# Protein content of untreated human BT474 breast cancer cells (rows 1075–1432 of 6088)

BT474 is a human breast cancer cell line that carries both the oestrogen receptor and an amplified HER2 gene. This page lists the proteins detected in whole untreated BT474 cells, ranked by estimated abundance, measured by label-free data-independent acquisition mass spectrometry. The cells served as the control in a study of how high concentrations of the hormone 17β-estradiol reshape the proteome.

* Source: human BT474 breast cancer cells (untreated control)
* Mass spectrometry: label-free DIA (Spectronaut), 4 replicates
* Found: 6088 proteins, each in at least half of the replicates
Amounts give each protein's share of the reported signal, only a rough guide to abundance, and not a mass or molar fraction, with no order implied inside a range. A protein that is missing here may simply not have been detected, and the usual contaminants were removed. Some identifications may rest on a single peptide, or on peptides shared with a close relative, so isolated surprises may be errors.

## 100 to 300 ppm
Golgi resident protein GCP60 (ACBD3); Acyl-coenzyme A thioesterase 13 (ACOT13); Acyl-coenzyme A thioesterase 9, mitochondrial (ACOT9); Alcohol dehydrogenase 6 (ADH6); Adenylosuccinate lyase (ADSL); Allograft inflammatory factor 1-like (AIF1L); Apoptosis-inducing factor 1, mitochondrial (AIFM1); Methylmalonate-semialdehyde/malonate-semialdehyde dehydrogenase [acylating], mitochondrial (ALDH6A1); Polyunsaturated fatty acid lipoxygenase ALOX15B (ALOX15B); Ankyrin-3 (ANK3); Ankyrin repeat domain-containing protein 53 (ANKRD53); Ankyrin repeat and sterile alpha motif domain-containing protein 1B (ANKS1B).
AP-2 complex subunit alpha-1 (AP2A1); AP-2 complex subunit alpha-2 (AP2A2); Arfaptin-1 (ARFIP1); Damage-control phosphatase ARMT1 (ARMT1); Actin-related protein 2/3 complex subunit 1B (ARPC1B); Asparagine synthetase [glutamine-hydrolyzing] (ASNS); ATPase family AAA domain-containing protein 2 (ATAD2); Copper transport protein ATOX1 (ATOX1); V-type proton ATPase subunit C 1 (ATP6V1C1); V-type proton ATPase subunit E 1 (ATP6V1E1); Serine/threonine-protein kinase ATR (ATR); Ataxin-2-like protein (ATXN2L).
Basal cell adhesion molecule (BCAM); Branched-chain-amino-acid aminotransferase, mitochondrial (BCAT2); Dehydrogenase/reductase SDR family member 6 (BDH2); Bleomycin hydrolase (BLMH); Transcription factor BTF3 homolog 4 (BTF3L4); Carbonic anhydrase 5B, mitochondrial (CA5B); Calcium-binding protein 39-like (CAB39L); Calcium/calmodulin-dependent protein kinase type II subunit delta (CAMK2D); Adenylyl cyclase-associated protein 2 (CAP2); Histone-arginine methyltransferase CARM1 (CARM1); Carbonyl reductase [NADPH] 1 (CBR1); Cell division cycle and apoptosis regulator protein 1 (CCAR1).
Cell division cycle 5-like protein (CDC5L); Cyclin-dependent kinase 2 (CDK2); CDKN2A-interacting protein (CDKN2AIP); Protein CDV3 homolog (CDV3); CUGBP Elav-like family member 1 (CELF1); Choline dehydrogenase, mitochondrial (CHDH); Charged multivesicular body protein 3 (CHMP3); Charged multivesicular body protein 4a (CHMP4A); Anamorsin (CIAPIN1); Chloride intracellular channel protein 4 (CLIC4); CCR4-NOT transcription complex subunit 1 (CNOT1); CCR4-NOT transcription complex subunit 7 (CNOT7).
COP9 signalosome complex subunit 6 (COPS6); COP9 signalosome complex subunit 7a (COPS7A); Cytochrome c oxidase copper chaperone (COX17); Cytochrome c oxidase subunit 5A, mitochondrial (COX5A); Cleavage and polyadenylation specificity factor subunit 1 (CPSF1); Cleavage and polyadenylation specificity factor subunit 3 (CPSF3); Adapter molecule crk (CRK); Crk-like protein (CRKL); Quinone oxidoreductase (CRYZ); Cold shock domain-containing protein E1 (CSDE1); Tyrosine-protein kinase CSK (CSK); Casein kinase I isoform alpha (CSNK1A1).
Cleavage stimulation factor subunit 2 tau variant (CSTF2T); Catenin beta-1 (CTNNB1); Cullin-3 (CUL3); Dynactin subunit 3 (DCTN3); dCTP pyrophosphatase 1 (DCTPP1); DCN1-like protein 1 (DCUN1D1); N(G),N(G)-dimethylarginine dimethylaminohydrolase 1 (DDAH1); Probable ATP-dependent RNA helicase DDX23 (DDX23); ATP-dependent RNA helicase DDX42 (DDX42); Density-regulated protein (DENR); Dihydrofolate reductase (DHFR); Dehydrogenase/reductase SDR family member 4 (DHRS4).
2-oxoadipate dehydrogenase complex component E1 (DHTKD1); Protein diaphanous homolog 1 (DIAPH1); Dihydrolipoyllysine-residue acetyltransferase component of pyruvate dehydrogenase complex, mitochondrial (DLAT); DnaJ homolog subfamily A member 2 (DNAJA2); Deoxyribonuclease-2-alpha (DNASE2); Dynamin-1-like protein (DNM1L); Protein dpy-30 homolog (DPY30); Developmentally-regulated GTP-binding protein 1 (DRG1); Thymidylate kinase (DTYMK); Enoyl-CoA delta isomerase 2 (ECI2); Eukaryotic translation initiation factor 1 (EIF1); Eukaryotic translation initiation factor 2A (EIF2A).
Eukaryotic translation initiation factor 2 subunit 3B (EIF2S3B); Eukaryotic translation initiation factor 3 subunit L (EIF3L); Eukaryotic translation initiation factor 4 gamma 3 (EIF4G3); ELAV-like protein 1 (ELAVL1); Protein enabled homolog (ENAH); Enolase-phosphatase E1 (ENOPH1); Epiplakin (EPPK1); Endoplasmic reticulum aminopeptidase 1 (ERAP1); Endoplasmic reticulum-Golgi intermediate compartment protein 1 (ERGIC1); Epithelial splicing regulatory protein 2 (ESRP2); FAS-associated factor 1 (FAF1); Protein FAM83H (FAM83H).
rRNA 2'-O-methyltransferase fibrillarin (FBL); Ferrochelatase, mitochondrial (FECH); Fascin (FSCN1); N-acetylgalactosamine kinase (GALK2); GTPase-activating protein and VPS9 domain-containing protein 1 (GAPVD1); Glutaryl-CoA dehydrogenase, mitochondrial (GCDH); Glutamate--cysteine ligase catalytic subunit (GCLC); Elongation factor G, mitochondrial (GFM1); Gamma-glutamyl hydrolase (GGH); Geranylgeranyl pyrophosphate synthase (GGPS1); ARF GTPase-activating protein GIT1 (GIT1); Mannose-1-phosphate guanylyltransferase catalytic subunit beta (GMPPB).
GMP reductase 2 (GMPR2); Guanine nucleotide-binding protein G(I)/G(S)/G(T) subunit beta-2 (GNB2); Glucosamine-6-phosphate deaminase 1 (GNPDA1); Golgin subfamily A member 3 (GOLGA3); Golgi phosphoprotein 3 (GOLPH3); Growth factor receptor-bound protein 7 (GRB7); Glyoxylate reductase/hydroxypyruvate reductase (GRHPR); G-rich sequence factor 1 (GRSF1); Glutathione S-transferase kappa 1 (GSTK1); Maleylacetoacetate isomerase (GSTZ1); Guanylate kinase (GUK1); Glycogenin-1 (GYG1).
Histone H1.2 (H1-2); Histone H2A.Z (H2AZ1/H2AZ2); Histone H2B type 1-J (H2BC11/H2BC17/H2BC3/…); Host cell factor 1 (HCFC1); Haloacid dehalogenase-like hydrolase domain-containing 5 (HDHD5); Vigilin (HDLBP); Heme-binding protein 2 (HEBP2); Beta-hexosaminidase subunit beta (HEXB); Hepatocyte growth factor-regulated tyrosine kinase substrate (HGS); Huntingtin-interacting protein 1-related protein (HIP1R); Abasic site processing protein HMCES (HMCES); Non-histone chromosomal protein HMG-14 (HMGN1).
Heterogeneous nuclear ribonucleoprotein H2 (HNRNPH2); Heterogeneous nuclear ribonucleoprotein U-like protein 2 (HNRNPUL2); Homer protein homolog 2 (HOMER2); Hypoxanthine-guanine phosphoribosyltransferase (HPRT1); Heat shock 70 kDa protein 14 (HSPA14); Hsp70-binding protein 1 (HSPBP1); Hypoxia up-regulated protein 1 (HYOU1); Isoleucine--tRNA ligase, mitochondrial (IARS2); Isocitrate dehydrogenase [NAD] subunit alpha, mitochondrial (IDH3A); Inositol polyphosphate 4-phosphatase type II (INPP4B); Phosphatidylinositide phosphatase SAC2 (INPP5F); Importin-9 (IPO9).
IST1 homolog (IST1); Junction plakoglobin (JUP); Lysine-specific histone demethylase 1A (KDM1A); Kinesin-like protein KIF16B (KIF16B); Kinesin-like protein KIF21A (KIF21A); Kinesin light chain 1 (KLC1); Kinesin light chain 2 (KLC2); Kinesin light chain 4 (KLC4); Importin subunit alpha-6 (KPNA5); Kynurenine--oxoglutarate transaminase 3 (KYAT3); Lysosome-associated membrane glycoprotein 1 (LAMP1); Glutathione S-transferase LANCL1 (LANCL1).
Plastin-2 (LCP1); Lamin-B1 (LMNB1); Lamin-B2 (LMNB2); Protein LSM12 (LSM12); Putative RNA-binding protein Luc7-like 1 (LUC7L); Microtubule-actin cross-linking factor 1, isoforms 1/2/3/4/5 (MACF1); Core histone macro-H2A.1 (MACROH2A1); Melanoma-associated antigen D2 (MAGED2); Protein mago nashi homolog 2 (MAGOHB); Protein MAL2 (MAL2); MARCKS-related protein (MARCKSL1); Methionine adenosyltransferase 2 subunit beta (MAT2B).
Mitochondrial antiviral-signaling protein (MAVS); Myoglobin (MB); Muscleblind-like protein 1 (MBNL1); Methionine aminopeptidase 1 (METAP1); tRNA (guanine-N(7)-)-methyltransferase (METTL1); eEF1A lysine and N-terminal methyltransferase (METTL13); MOB-like protein phocein (MOB4); Adenylyltransferase and sulfurtransferase MOCS3 (MOCS3); 3-mercaptopyruvate sulfurtransferase (MPST); Large ribosomal subunit protein bL12m (MRPL12); Large ribosomal subunit protein mL45 (MRPL45); Small ribosomal subunit protein uS9m (MRPS9).
DNA mismatch repair protein Msh6 (MSH6); Metastasis-associated protein MTA1 (MTA1); Bifunctional methylenetetrahydrofolate dehydrogenase/cyclohydrolase, mitochondrial (MTHFD2); Mucin-like protein 1 (MUCL1); MYG1 exonuclease (MYG1); Myosin-14 (MYH14); Unconventional myosin-Ic (MYO1C); Unconventional myosin-VI (MYO6); N-alpha-acetyltransferase 25, NatB auxiliary subunit (NAA25); N-alpha-acetyltransferase 50 (NAA50); Neurogenic differentiation factor 2 (NEUROD2); Nuclear protein localization protein 4 homolog (NPLOC4).
Nardilysin (NRDC); 5'-nucleotidase domain-containing protein 1 (NT5DC1); N-terminal Xaa-Pro-Lys N-methyltransferase 1 (NTMT1); NudC domain-containing protein 3 (NUDCD3); Diphosphoinositol polyphosphate phosphohydrolase 2 (NUDT4); Nuclear mitotic apparatus protein 1 (NUMA1); Nuclear pore complex protein Nup50 (NUP50); Nuclear pore complex protein Nup93 (NUP93); Centriole and centriolar satellite protein OFD1 (OFD1); 2-oxoglutarate dehydrogenase complex component E1 (OGDH); Proteasomal ATPase-associated factor 1 (PAAF1); Protein kinase C and casein kinase substrate in neurons protein 2 (PACSIN2).
Platelet-activating factor acetylhydrolase IB subunit beta (PAFAH1B1); Bifunctional 3'-phosphoadenosine 5'-phosphosulfate synthase 1 (PAPSS1); Protein PAXX (PAXX); Protein PBDC1 (PBDC1); Programmed cell death protein 10 (PDCD10); Pyruvate dehydrogenase E1 component subunit beta, mitochondrial (PDHB); Pyridoxal kinase (PDXK); Astrocytic phosphoprotein PEA-15 (PEA15); Prefoldin subunit 4 (PFDN4); Prefoldin subunit 5 (PFDN5); Prefoldin subunit 6 (PFDN6); Phosphoglycerate kinase 2 (PGK2).
Phosphoglucomutase-1 (PGM1); Phosphopentomutase (PGM2); Progesterone receptor (PGR); 14 kDa phosphohistidine phosphatase (PHPT1); Phosphatidylinositol 5-phosphate 4-kinase type-2 gamma (PIP4K2C); Presequence protease, mitochondrial (PITRM1); Plakophilin-3 (PKP3); Putative phospholipase B-like 2 (PLBD2); Pleckstrin homology domain-containing family F member 1 (PLEKHF1); Pleckstrin homology domain-containing family F member 2 (PLEKHF2); Perilipin-3 (PLIN3); Pyridoxal phosphate homeostasis protein (PLPBP).
Plastin-1 (PLS1); Plastin-3 (PLS3); DNA-directed RNA polymerase II subunit RPB2 (POLR2B); DNA-directed RNA polymerases I, II, and III subunit RPABC1 (POLR2E); DNA-directed RNA polymerases I, II, and III subunit RPABC3 (POLR2H); NADPH--cytochrome P450 reductase (POR); Amidophosphoribosyltransferase (PPAT); Phosphopantothenate--cysteine ligase (PPCS); Peptidyl-prolyl cis-trans isomerase D (PPID); Peptidyl-prolyl cis-trans isomerase H (PPIH); Serine/threonine-protein phosphatase 2A catalytic subunit alpha isoform (PPP2CA); Serine/threonine-protein phosphatase 4 catalytic subunit (PPP4C).
Serine/threonine-protein phosphatase 4 regulatory subunit 3A (PPP4R3A); Serine/threonine-protein phosphatase 5 (PPP5C); Serine/threonine-protein phosphatase 6 regulatory subunit 2 (PPP6R2); Polyglutamine-binding protein 1 (PQBP1); Phosphatidylinositol 3,4,5-trisphosphate-dependent Rac exchanger 1 protein (PREX1); cAMP-dependent protein kinase catalytic subunit alpha (PRKACA); cAMP-dependent protein kinase type II-alpha regulatory subunit (PRKAR2A); U4/U6 small nuclear ribonucleoprotein Prp3 (PRPF3); Pre-mRNA-processing factor 6 (PRPF6); 26S proteasome non-ATPase regulatory subunit 4 (PSMD4); 26S proteasome non-ATPase regulatory subunit 6 (PSMD6); Proteasome inhibitor PI31 subunit (PSMF1).
Prostaglandin reductase 2 (PTGR2); Prostaglandin reductase 3 (PTGR3); Focal adhesion kinase 1 (PTK2); Parathymosin (PTMS); Tyrosine-protein phosphatase non-receptor type 11 (PTPN11); Pseudouridylate synthase 7 homolog (PUS7); Pyrroline-5-carboxylate reductase 1, mitochondrial (PYCR1); Ras-related protein Rab-25 (RAB25); Rab GTPase-activating protein 1 (RABGAP1); Guanine nucleotide exchange factor MSS4 (RABIF); DNA repair protein RAD50 (RAD50); E3 SUMO-protein ligase RanBP2 (RANBP2).
Ribonucleoprotein PTB-binding 1 (RAVER1); Serine hydrolase RBBP9 (RBBP9); RNA-binding protein 14 (RBM14); Splicing factor 45 (RBM17); RNA-binding protein 3 (RBM3); RNA-binding protein 8A (RBM8A); DNA-binding protein REPIN1 (REPIN1); Replication factor C subunit 2 (RFC2); GTP-binding protein Rheb (RHEB); Rho-associated protein kinase 1 (ROCK1); Replication protein A 32 kDa subunit (RPA2); Replication protein A 14 kDa subunit (RPA3).
Large ribosomal subunit protein eL43 (RPL37A); Ribonuclease P protein subunit p38 (RPP38); Regulation of nuclear pre-mRNA domain-containing protein 2 (RPRD2); Small ribosomal subunit protein uS14 (RPS29); Ribosome-binding protein 1 (RRBP1); Ribonucleoside-diphosphate reductase large subunit (RRM1); Ras suppressor protein 1 (RSU1); RNA polymerase-associated protein RTF1 homolog (RTF1); Replication termination factor 2 (RTF2); Reticulon-4 (RTN4); RNA transcription, translation and transport factor protein (RTRAF); Small COPII coat GTPase SAR1B (SAR1B).
Vesicle-trafficking protein SEC22b (SEC22B); Protein transport protein Sec24C (SEC24C); Neuroserpin (SERPINI1); 14-3-3 protein sigma (SFN); Mothers against decapentaplegic homolog 2 (SMAD2); SWI/SNF-related matrix-associated actin-dependent regulator of chromatin subfamily A member 4 (SMARCA4); SWI/SNF-related matrix-associated actin-dependent regulator of chromatin subfamily D member 2 (SMARCD2); SNARE-associated protein Snapin (SNAPIN); U1 small nuclear ribonucleoprotein A (SNRPA); U1 small nuclear ribonucleoprotein C (SNRPC); Sorting nexin-2 (SNX2); Spermatogenesis-associated protein 20 (SPATA20).
Spectrin beta chain, non-erythrocytic 1 (SPTBN1); Signal recognition particle subunit SRP68 (SRP68); Signal recognition particle subunit SRP72 (SRP72); Serine/arginine-rich splicing factor 11 (SRSF11); E3 ubiquitin-protein ligase CHIP (STUB1); Syntaxin-7 (STX7); Succinate--CoA ligase [ADP-forming] subunit beta, mitochondrial (SUCLA2); Sulfotransferase 2B1 (SULT2B1); Small ubiquitin-related modifier 2 (SUMO2); FACT complex subunit SPT16 (SUPT16H); Nesprin-1 (SYNE1); Nesprin-2 (SYNE2).
TAR DNA-binding protein 43 (TARDBP); Threonine--tRNA ligase, mitochondrial (TARS2); Deoxyribonuclease TATDN1 (TATDN1); Tax1-binding protein 3 (TAX1BP3); F-box-like/WD repeat-containing protein TBL1XR1 (TBL1XR1); FAST kinase domain-containing protein 4 (TBRG4); TRPM8 channel-associated factor 1 (TCAF1); Thyroid hormone receptor-associated protein 3 (THRAP3); Cytotoxic granule associated RNA binding protein TIA1 (TIA1); Tight junction protein 1 (TJP1); Transducin-like enhancer protein 1 (TLE1); Transducin-like enhancer protein 3 (TLE3).
Tropomodulin-3 (TMOD3); Transportin-3 (TNPO3); DNA topoisomerase 2-alpha (TOP2A); Tripeptidyl-peptidase 1 (TPP1); Pachytene checkpoint protein 2 homolog (TRIP13); CCA tRNA nucleotidyltransferase 1, mitochondrial (TRNT1); Elongation factor Ts, mitochondrial (TSFM); Tubulin gamma-1 chain (TUBG1); Twinfilin-2 (TWF2); U2 snRNP-associated SURP motif-containing protein (U2SURP); UDP-N-acetylhexosamine pyrophosphorylase-like protein 1 (UAP1L1); Ubiquitin-like modifier-activating enzyme 6 (UBA6).
Ubiquitin-associated protein 2-like (UBAP2L); Ubiquitin-like protein 5 (UBL5); Ubiquitin-like domain-containing CTD phosphatase 1 (UBLCP1); Ubiquilin-4 (UBQLN4); E3 ubiquitin-protein ligase UBR4 (UBR4); Ubiquitin carboxyl-terminal hydrolase isozyme L3 (UCHL3); Ubiquitin carboxyl-terminal hydrolase isozyme L5 (UCHL5); Ubiquitin-fold modifier-conjugating enzyme 1 (UFC1); Ubiquitin-related modifier 1 (URM1); U3 small nucleolar RNA-associated protein 25 homolog (UTP25); Vacuolar protein-sorting-associated protein 25 (VPS25); Vacuolar protein sorting-associated protein 29 (VPS29).
Vacuolar protein sorting-associated protein 51 homolog (VPS51); von Willebrand factor A domain-containing protein 8 (VWA8); Tryptophan--tRNA ligase, cytoplasmic (WARS1); WD repeat-containing protein 17 (WDR17); pre-mRNA 3' end processing protein WDR33 (WDR33); tRNA (guanine-N(7)-)-methyltransferase non-catalytic subunit WDR4 (WDR4); Exportin-T (XPOT); YTH domain-containing family protein 3 (YTHDF3); Zinc finger CCCH domain-containing protein 7A (ZC3H7A); Zinc finger RNA-binding protein (ZFR).